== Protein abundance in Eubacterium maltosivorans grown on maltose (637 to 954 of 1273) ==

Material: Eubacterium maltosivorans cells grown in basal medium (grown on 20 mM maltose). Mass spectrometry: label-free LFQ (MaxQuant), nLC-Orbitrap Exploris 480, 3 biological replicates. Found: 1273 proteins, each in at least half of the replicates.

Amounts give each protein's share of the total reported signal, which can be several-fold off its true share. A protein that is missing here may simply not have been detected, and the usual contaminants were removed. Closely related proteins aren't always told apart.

- QCT71608.1 glycogen/starch/alpha-glucan phosphorylase [130 ppm]
- QCT71409.1 ABC transporter substrate-binding protein [130 ppm]
- QCT71411.1 hypothetical protein CPZ25_008725 [130 ppm]
- QCT70163.1 amino acid adenylation domain-containing protein [130 ppm]
- QCT72245.1 tRNA uridine-5-carboxymethylaminomethyl(34) synthesis enzyme MnmG [130 ppm]
- QCT73542.1 hypothetical protein CPZ25_020280 [130 ppm]
- QCT73346.1 competence protein TfoX [130 ppm]
- QCT70290.1 Nif3-like dinuclear metal center hexameric protein [130 ppm]
- QCT73361.1 transcription termination factor Rho [130 ppm]
- QCT70179.1 electron transfer flavoprotein subunit beta/FixA family protein [130 ppm]
- QCT73048.1 hypothetical protein CPZ25_017500 [130 ppm]
- QCT73472.1 TrpB-like pyridoxal phosphate-dependent enzyme [130 ppm]
- QCT72184.1 type I restriction endonuclease subunit R [130 ppm]
- QCT69814.1 hypothetical protein CPZ25_000345 [130 ppm]
- QCT70915.1 TetR/AcrR family transcriptional regulator [130 ppm]
- QCT71672.1 class I SAM-dependent methyltransferase [130 ppm]
- QCT71841.1 Hsp20/alpha crystallin family protein [130 ppm]
- QCT72602.1 PIN/TRAM domain-containing protein [130 ppm]
- QCT71012.1 RNA-binding protein [130 ppm]
- QCT70588.1 hypothetical protein CPZ25_004365 [120 ppm]
- QCT71354.1 DNA-binding protein WhiA [120 ppm]
- QCT72465.1 hypothetical protein CPZ25_014370 [120 ppm]
- QCT72167.1 YbhB/YbcL family Raf kinase inhibitor-like protein [120 ppm]
- QCT70085.1 kinase/pyrophosphorylase [120 ppm]
- QCT71385.1 alpha-ketoacid dehydrogenase subunit beta [120 ppm]
- QCT70903.1 3-isopropylmalate dehydrogenase [120 ppm]
- QCT72893.1 ABC transporter substrate-binding protein [120 ppm]
- QCT73345.1 nitroreductase Nfs [120 ppm]
- QCT71342.1 MurR/RpiR family transcriptional regulator [120 ppm]
- QCT73356.1 MBL fold metallo-hydrolase [120 ppm]
- QCT71244.1 FAD/NAD(P)-binding oxidoreductase [120 ppm]
- QCT71217.1 excinuclease ABC subunit UvrB [120 ppm]
- QCT72079.1 branched-chain amino acid aminotransferase [120 ppm]
- QCT70052.1 hypothetical protein CPZ25_001575 [120 ppm]
- QCT71806.1 5-methylthioadenosine/adenosylhomocysteine nucleosidase [120 ppm]
- QCT72235.1 single-stranded DNA-binding protein [120 ppm]
- QCT71267.1 hypothetical protein CPZ25_007970 [120 ppm]
- QCT73336.1 bifunctional (p)ppGpp synthetase/guanosine-3,5-bis(diphosphate) 3-pyrophosphohydrolase [120 ppm]
- QCT71239.1 PTS-dependent dihydroxyacetone kinase phosphotransferase subunit DhaM [120 ppm]
- QCT72661.1 ornithine carbamoyltransferase [120 ppm]
- QCT71033.1 DUF814 domain-containing protein [120 ppm]
- QCT71602.1 LytR family transcriptional regulator [120 ppm]
- QCT73128.1 P-II family nitrogen regulator [110 ppm]
- QCT70700.1 UDP-N-acetylmuramoyl-tripeptide--D-alanyl-D-alanine ligase [110 ppm]
- QCT70624.1 knotted carbamoyltransferase YgeW [110 ppm]
- QCT72899.1 precorrin-2 C(20)-methyltransferase [110 ppm]
- QCT70564.1 5,10-methylenetetrahydrofolate reductase [110 ppm]
- QCT72601.1 CarD family transcriptional regulator [110 ppm]
- QCT73075.1 shikimate dehydrogenase [110 ppm]
- QCT72611.1 L-fuculose-phosphate aldolase [110 ppm]
- QCT73533.1 KH domain-containing protein [110 ppm]
- QCT73332.1 protein translocase subunit SecD [110 ppm]
- QCT71159.1 flavodoxin family protein [110 ppm]
- QCT71808.1 bh protein [110 ppm]
- QCT70053.1 NAD-dependent malic enzyme [110 ppm]
- QCT72910.1 hydroxymethylbilane synthase [110 ppm]
- QCT72639.1 metal ABC transporter ATP-binding protein [110 ppm]
- QCT73271.1 preprotein translocase subunit SecE [110 ppm]
- QCT72911.1 porphobilinogen synthase [110 ppm]
- QCT71314.1 CHAP domain-containing protein [110 ppm]
- QCT71256.1 threonine synthase [100 ppm]
- QCT71011.1 DUF362 domain-containing protein [100 ppm]
- QCT71133.1 GTP cyclohydrolase I FolE [100 ppm]
- QCT70158.1 MFS transporter [100 ppm]
- QCT72863.1 3-phosphoshikimate 1-carboxyvinyltransferase [100 ppm]
- QCT71774.1 glycerol dehydratase [100 ppm]
- QCT71353.1 glycogen/starch/alpha-glucan phosphorylase [100 ppm]
- QCT71819.1 nicotinate phosphoribosyltransferase [100 ppm]
- QCT70384.1 pyridoxamine 5-phosphate oxidase family protein [100 ppm]
- QCT73121.1 hypothetical protein CPZ25_017980 [100 ppm]
- QCT73097.1 hypothetical protein CPZ25_017860 [100 ppm]
- QCT72495.1 PTS-dependent dihydroxyacetone kinase phosphotransferase subunit DhaM [100 ppm]
- QCT71845.1 dihydroorotase [100 ppm]
- QCT71232.1 DNA polymerase III subunit alpha [100 ppm]
- QCT70456.1 DUF1905 domain-containing protein [100 ppm]
- QCT69933.1 4-hydroxythreonine-4-phosphate dehydrogenase PdxA [100 ppm]
- QCT70954.1 trimethylamine methyltransferase [100 ppm]
- QCT72016.1 ATP phosphoribosyltransferase regulatory subunit [99 ppm]
- QCT71026.1 methionyl-tRNA formyltransferase [99 ppm]
- QCT71182.1 glycerol-3-phosphate dehydrogenase [98 ppm]
- QCT69848.1 carbohydrate kinase [98 ppm]
- QCT73232.1 pyridoxal phosphate-dependent aminotransferase [97 ppm]
- QCT73225.1 hypothetical protein CPZ25_018535 [97 ppm]
- QCT73509.1 BMC domain-containing protein [97 ppm]
- QCT72467.1 hypothetical protein CPZ25_014380 [97 ppm]
- QCT70409.1 cobalamin biosynthesis protein CobQ [97 ppm]
- QCT70080.1 amino acid ABC transporter permease [96 ppm]
- QCT73224.1 peptide chain release factor 2 [96 ppm]
- QCT69819.1 hypothetical protein CPZ25_000375 [96 ppm, detected in 2 of 3]
- QCT70628.1 putative aminohydrolase SsnA [96 ppm]
- QCT73528.1 ribonuclease III [95 ppm]
- QCT73455.1 competence protein TfoX [95 ppm]
- QCT70315.1 PDZ domain-containing protein [95 ppm]
- QCT70391.1 bifunctional glutamate N-acetyltransferase/amino-acid acetyltransferase ArgJ [95 ppm]
- QCT70028.1 alcohol dehydrogenase [94 ppm]
- QCT72048.1 3-oxoacyl-ACP reductase [94 ppm]
- QCT70809.1 [94 ppm]
- QCT71089.1 hypothetical protein CPZ25_007030 [94 ppm]
- QCT72138.1 ABC transporter substrate-binding protein [93 ppm]
- QCT73034.1 BMC domain-containing protein [93 ppm]
- QCT70372.1 TIGR03960 family B12-binding radical SAM protein [92 ppm]
- QCT70362.1 2-hydroxyglutaryl-CoA dehydratase [92 ppm]
- QCT70615.1 sulfurtransferase-like selenium metabolism protein YedF [92 ppm]
- QCT72883.1 DUF1836 domain-containing protein [92 ppm, detected in 2 of 3]
- QCT72095.1 butanol dehydrogenase [92 ppm]
- QCT72890.1 S-methyl-5-thioadenosine phosphorylase [92 ppm]
- QCT72182.1 type I restriction-modification system subunit M [92 ppm]
- QCT70778.1 dCTP deaminase [91 ppm]
- QCT70876.1 hypothetical protein CPZ25_005880 [91 ppm]
- QCT73634.1 rubrerythrin family protein [91 ppm]
- QCT73624.1 S41 family peptidase [91 ppm]
- QCT73419.1 hypothetical protein CPZ25_019555 [91 ppm]
- QCT70810.1 hypothetical protein CPZ25_005530 [91 ppm]
- QCT73172.1 sel1 repeat family protein [91 ppm, detected in 2 of 3]
- QCT73686.1 cysteine synthase family protein [91 ppm]
- QCT72321.1 hypothetical protein CPZ25_013610 [90 ppm]
- QCT73249.1 peptide chain release factor 1 [90 ppm]
- QCT70006.1 enoyl-[acyl-carrier-protein] reductase FabK [90 ppm]
- QCT71233.1 LytR family transcriptional regulator [90 ppm]
- QCT73349.1 hypothetical protein CPZ25_019185 [90 ppm]
- QCT72941.1 histidine kinase [89 ppm]
- QCT71264.1 tRNA 2-thiouridine(34) synthase MnmA [89 ppm]
- QCT73031.1 hypothetical protein CPZ25_017400 [89 ppm]
- QCT70728.1 nucleotide sugar dehydrogenase [89 ppm]
- QCT72453.1 cobalamin-binding protein [89 ppm]
- QCT69868.1 DUF111 domain-containing protein [88 ppm]
- QCT72663.1 hypothetical protein CPZ25_015445 [88 ppm]
- QCT73037.1 tRNA (N(6)-L-threonylcarbamoyladenosine(37)-C(2))-methylthiotransferase MtaB [88 ppm]
- QCT73564.1 hypothetical protein CPZ25_020390 [88 ppm]
- QCT72576.1 ABC transporter ATP-binding protein [88 ppm]
- QCT70309.1 competence/damage-inducible protein A [88 ppm]
- QCT72211.1 Fis family transcriptional regulator [88 ppm]
- QCT72746.1 thioredoxin-disulfide reductase [87 ppm]
- QCT72227.1 phosphoesterase [87 ppm]
- QCT72068.1 DUF362 domain-containing protein [87 ppm]
- QCT71844.1 orotidine-5-phosphate decarboxylase [86 ppm]
- QCT71748.1 class I SAM-dependent RNA methyltransferase [86 ppm]
- QCT72914.1 precorrin-4 C(11)-methyltransferase [85 ppm]
- QCT69796.1 5-bromo-4-chloroindolyl phosphate hydrolysis protein [85 ppm]
- QCT72022.1 1-(5-phosphoribosyl)-5-[(5-phosphoribosylamino)methylideneamino]imidazole-4-carboxamide isomerase [85 ppm]
- QCT73387.1 ABC transporter ATP-binding protein [84 ppm]
- QCT73360.1 elongation factor 4 [84 ppm]
- QCT73078.1 ACT domain-containing protein [84 ppm]
- QCT69851.1 molybdopterin molybdenumtransferase MoeA [84 ppm]
- QCT72224.1 FAD-dependent oxidoreductase [83 ppm]
- QCT70008.1 [acyl-carrier-protein] S-malonyltransferase [83 ppm]
- QCT70793.1 DUF896 domain-containing protein [82 ppm]
- QCT70635.1 glutaminase [82 ppm]
- QCT70617.1 EF2563 family selenium-dependent molybdenum hydroxylase system protein [82 ppm]
- QCT72289.1 deoxyribose-phosphate aldolase [82 ppm]
- QCT72588.1 trimethylamine methyltransferase [82 ppm]
- QCT70390.1 N-acetyl-gamma-glutamyl-phosphate reductase [81 ppm]
- QCT71592.1 glycosyltransferase family 2 protein [81 ppm]
- QCT69791.1 hypothetical protein CPZ25_000225 [80 ppm]
- QCT73365.1 transcriptional regulator [80 ppm]
- QCT73676.1 SufD family Fe-S cluster assembly protein [80 ppm]
- QCT70601.1 V-type ATP synthase subunit D [80 ppm]
- QCT70805.1 NAD(P)H-hydrate dehydratase [80 ppm]
- QCT71125.1 endonuclease [79 ppm]
- QCT71691.1 ABC transporter ATP-binding protein [79 ppm, detected in 2 of 3]
- QCT73390.1 XRE family transcriptional regulator [78 ppm]
- QCT70969.1 [78 ppm]
- QCT72978.1 anti-sigma regulatory factor [78 ppm]
- QCT71682.1 phosphate butyryltransferase [78 ppm]
- QCT70389.1 argininosuccinate synthase [78 ppm]
- QCT72979.1 4Fe-4S dicluster domain-containing protein [78 ppm]
- QCT71842.1 dihydroorotate dehydrogenase [77 ppm]
- QCT72290.1 carbohydrate kinase [77 ppm]
- QCT70074.1 Fe-S-containing hydro-lyase [77 ppm]
- QCT69870.1 nickel pincer cofactor biosynthesis protein LarB [77 ppm]
- QCT71445.1 hypothetical protein CPZ25_008915 [77 ppm]
- QCT69771.1 CoA transferase [77 ppm]
- QCT71383.1 dihydrolipoyl dehydrogenase [77 ppm]
- QCT70405.1 hypothetical protein CPZ25_003415 [77 ppm]
- QCT73248.1 DegV family protein [77 ppm]
- QCT71141.1 iron-only hydrogenase system regulator [76 ppm, detected in 2 of 3]
- QCT73228.1 homocysteine methyltransferase [76 ppm]
- QCT70932.1 NAD-dependent protein deacylase [76 ppm]
- QCT73406.1 M18 family aminopeptidase [76 ppm]
- QCT71040.1 hypothetical protein CPZ25_006775 [76 ppm]
- QCT71140.1 S-ribosylhomocysteine lyase [76 ppm]
- QCT70450.1 hypothetical protein CPZ25_003645 [76 ppm]
- QCT73187.1 4Fe-4S dicluster domain-containing protein [75 ppm, detected in 2 of 3]
- QCT70901.1 biosynthetic-type acetolactate synthase large subunit [75 ppm]
- QCT70316.1 DNA-binding response regulator [75 ppm]
- QCT71838.1 type II/IV secretion system protein [75 ppm]
- QCT72388.1 O-acetylhomoserine aminocarboxypropyltransferase/cysteine synthase [74 ppm]
- QCT71114.1 hypothetical protein CPZ25_007170 [74 ppm]
- QCT71347.1 hypothetical protein CPZ25_008385 [74 ppm]
- QCT70396.1 V-type ATP synthase subunit K [74 ppm]
- QCT72759.1 type I 3-dehydroquinate dehydratase [74 ppm]
- QCT72579.1 DUF2284 domain-containing protein [74 ppm]
- QCT71416.1 1-phosphofructokinase [73 ppm]
- QCT72291.1 galactitol-1-phosphate 5-dehydrogenase [73 ppm]
- QCT72891.1 S-methyl-5-thioribose-1-phosphate isomerase [73 ppm]
- QCT73639.1 energy-coupling factor transporter ATPase [73 ppm]
- QCT70007.1 nitronate monooxygenase [72 ppm]
- QCT70905.1 3-isopropylmalate dehydratase large subunit [72 ppm]
- QCT71255.1 homoserine dehydrogenase [72 ppm]
- QCT72407.1 PDZ domain-containing protein [71 ppm]
- QCT70802.1 DNA mismatch repair endonuclease MutL [71 ppm]
- QCT73042.1 [70 ppm]
- QCT70475.1 N-acetyltransferase [70 ppm]
- QCT70214.1 class I SAM-dependent methyltransferase [69 ppm]
- QCT72695.1 ABC transporter ATP-binding protein [69 ppm]
- QCT70306.1 30S ribosomal protein S12 methylthiotransferase RimO [69 ppm]
- QCT70084.1 HTH domain-containing protein [69 ppm]
- QCT70510.1 YjbQ family protein [68 ppm]
- QCT72584.1 UDP-N-acetylmuramoyl-L-alanyl-D-glutamate--2,6-diaminopimelate ligase [68 ppm]
- QCT72195.1 SMC family ATPase [68 ppm]
- QCT70296.1 hypothetical protein CPZ25_002850 [68 ppm]
- QCT71466.1 thioredoxin [68 ppm]
- QCT70690.1 transcriptional repressor NrdR [68 ppm]
- QCT73380.1 thioredoxin-disulfide reductase [67 ppm]
- QCT70320.1 ABC transporter ATP-binding protein [67 ppm]
- QCT72862.1 3-dehydroquinate synthase [66 ppm]
- QCT70892.1 phosphate transport system regulatory protein PhoU [66 ppm]
- QCT72766.1 aminoglycoside 6-adenylyltransferase AadE [66 ppm]
- QCT70305.1 DNA translocase FtsK [66 ppm]
- QCT72347.1 trimethylamine methyltransferase [66 ppm]
- QCT72074.1 pyridoxal phosphate-dependent aminotransferase [66 ppm]
- QCT71966.1 hypothetical protein CPZ25_011725 [66 ppm]
- QCT70738.1 serine acetyltransferase [66 ppm]
- QCT72481.1 exopolyphosphatase [65 ppm]
- QCT72009.1 DUF4445 domain-containing protein [65 ppm]
- QCT72548.1 nickel pincer cofactor biosynthesis protein LarC [65 ppm]
- QCT70776.1 tRNA 4-thiouridine(8) synthase ThiI [65 ppm]
- QCT70679.1 1-acyl-sn-glycerol-3-phosphate acyltransferase [65 ppm]
- QCT73529.1 chromosome segregation protein SMC [64 ppm]
- QCT72527.1 ABC transporter ATP-binding protein [64 ppm]
- QCT73355.1 patatin-like phospholipase family protein [64 ppm]
- QCT70501.1 bifunctional 3,4-dihydroxy-2-butanone-4-phosphate synthase/GTP cyclohydrolase II [64 ppm]
- QCT70636.1 transcriptional regulator [64 ppm]
- QCT71834.1 hypothetical protein CPZ25_011005 [63 ppm, detected in 2 of 3]
- QCT72929.1 DNA polymerase III subunit gamma/tau [63 ppm]
- QCT72194.1 flavodoxin family protein [62 ppm]
- QCT71977.1 hypothetical protein CPZ25_011790 [62 ppm]
- QCT71320.1 amidophosphoribosyltransferase [62 ppm]
- QCT69795.1 GTP pyrophosphokinase family protein [62 ppm]
- QCT71805.1 alanine racemase [62 ppm]
- QCT71039.1 YggS family pyridoxal phosphate-dependent enzyme [62 ppm]
- QCT70694.1 DUF881 domain-containing protein [61 ppm]
- QCT70995.1 serine hydroxymethyltransferase [61 ppm]
- QCT70879.1 hypothetical protein CPZ25_005900 [61 ppm]
- QCT71888.1 methyltransferase domain-containing protein [61 ppm]
- QCT69947.1 YgiQ family radical SAM protein [61 ppm]
- QCT71683.1 hypothetical protein CPZ25_010205 [61 ppm]
- QCT70570.1 amino acid-binding protein [60 ppm]
- QCT72427.1 Fis family transcriptional regulator [60 ppm]
- QCT71813.1 TIGR00266 family protein [60 ppm]
- QCT73695.1 zinc transporter [59 ppm]
- QCT71054.1 gamma-glutamyl-gamma-aminobutyrate hydrolase family protein [59 ppm]
- QCT69839.1 GyaR protein [59 ppm]
- QCT72206.1 hypothetical protein CPZ25_013025 [59 ppm]
- QCT69948.1 23S rRNA (uracil(1939)-C(5))-methyltransferase RlmD [59 ppm]
- QCT73511.1 hypothetical protein CPZ25_020060 [59 ppm]
- QCT70904.1 3-isopropylmalate dehydratase small subunit [59 ppm, detected in 2 of 3]
- QCT70465.1 formylmethanofuran dehydrogenase [59 ppm, detected in 2 of 3]
- QCT71615.1 transcription elongation factor GreA [58 ppm]
- QCT70062.1 RNA-binding protein [58 ppm]
- QCT70000.1 acyl carrier protein [58 ppm]
- QCT69865.1 XRE family transcriptional regulator [58 ppm]
- QCT70804.1 tRNA (N6-isopentenyl adenosine(37)-C2)-methylthiotransferase MiaB [58 ppm]
- QCT73376.1 CoA-disulfide reductase [58 ppm]
- QCT70664.1 transcription termination/antitermination protein NusA [58 ppm]
- QCT69844.1 Cys-tRNA(Pro) deacylase [58 ppm]
- QCT71283.1 hypothetical protein CPZ25_008055 [58 ppm]
- QCT71394.1 tRNA (adenosine(37)-N6)-threonylcarbamoyltransferase complex ATPase subunit type 1 TsaE [58 ppm]
- QCT70070.1 sensor histidine kinase [57 ppm]
- QCT72373.1 class I SAM-dependent methyltransferase [57 ppm]
- QCT73036.1 16S rRNA (uracil(1498)-N(3))-methyltransferase [57 ppm]
- QCT71227.1 HAMP domain-containing protein [57 ppm]
- QCT72888.1 hypothetical protein CPZ25_016675 [56 ppm]
- QCT71660.1 arsenical resistance operon transcriptional repressor ArsD [56 ppm]
- QCT72921.1 bifunctional adenosylcobinamide kinase/adenosylcobinamide-phosphate guanylyltransferase [56 ppm]
- QCT72071.1 methylmalonyl-CoA mutase [55 ppm]
- QCT71257.1 homoserine kinase [55 ppm]
- QCT71794.1 NAD(+) synthase [55 ppm]
- QCT70064.1 HD domain-containing protein [54 ppm]
- QCT70777.1 cysteine desulfurase [54 ppm]
- QCT71486.1 thioesterase [54 ppm]
- QCT72546.1 ATP-dependent sacrificial sulfur transferase LarE [54 ppm]
- QCT70623.1 carbamate kinase [54 ppm]
- QCT70612.1 XdhC/CoxI family protein [54 ppm]
- QCT72105.1 arsenate reductase family protein [54 ppm]
- QCT73515.1 ribonuclease R [54 ppm]
- QCT71783.1 biotin--[acetyl-CoA-carboxylase] ligase [54 ppm]
- QCT69856.1 type II toxin-antitoxin system RelB/DinJ family antitoxin [54 ppm]
- QCT71597.1 ABC transporter permease [53 ppm]
- QCT71680.1 ABC transporter ATP-binding protein [52 ppm]
- QCT73115.1 type 1 glutamine amidotransferase domain-containing protein [52 ppm]
- QCT71308.1 4Fe-4S dicluster domain-containing protein [52 ppm]
- QCT72246.1 tRNA uridine-5-carboxymethylaminomethyl(34) synthesis GTPase MnmE [52 ppm]
- QCT73110.1 tRNA (adenosine(37)-N6)-threonylcarbamoyltransferase complex transferase subunit TsaD [52 ppm]
- QCT72425.1 HD domain-containing protein [51 ppm]
- QCT73093.1 ribokinase [51 ppm]
- QCT73367.1 transcription antitermination factor NusB [50 ppm]
- QCT70706.1 hypothetical protein CPZ25_004975 [50 ppm]
- QCT71389.1 phytoene desaturase [50 ppm]
- QCT71247.1 hypothetical protein CPZ25_007870 [50 ppm]
- QCT73682.1 class I SAM-dependent methyltransferase [50 ppm]
- QCT70517.1 FAD-binding oxidoreductase [50 ppm]
- QCT69967.1 aminoacetone oxidase family FAD-binding enzyme [50 ppm]
- QCT72739.1 hypothetical protein CPZ25_015865 [50 ppm]
- QCT72292.1 MurR/RpiR family transcriptional regulator [50 ppm]
- QCT71237.1 capsular biosynthesis protein [49 ppm]
- QCT72609.1 carbohydrate kinase [49 ppm]
- QCT73566.1 aspartate kinase [49 ppm]
- QCT70715.1 radical SAM protein [49 ppm]
- QCT71463.1 KR domain-containing protein [49 ppm]
- QCT70911.1 hypothetical protein CPZ25_006070 [49 ppm]
- QCT71301.1 ABC transporter permease [48 ppm]
- QCT72103.1 hypothetical protein CPZ25_012485 [48 ppm]
- QCT71319.1 phosphoribosylformylglycinamidine cyclo-ligase [48 ppm]
- QCT71582.1 LytR family transcriptional regulator [48 ppm]
- QCT72252.1 chromosomal replication initiator protein DnaA [48 ppm]
- QCT70037.1 ATP-binding protein [48 ppm]
- QCT70489.1 ketopantoate reductase family protein [48 ppm]